**Uncharacterized protein (RSU1) in Cavia porcellus**

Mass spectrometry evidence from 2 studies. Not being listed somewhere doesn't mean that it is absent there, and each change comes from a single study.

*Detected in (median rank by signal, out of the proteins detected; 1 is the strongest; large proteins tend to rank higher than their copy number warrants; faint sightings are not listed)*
  cochlea — rank 250 of 1300 (1 study)
  choroid — rank 1300 of 6700 (1 study)
  sclera — rank 1500 of 6100 (1 study)
  retina — rank 3300 of 6600 (1 study)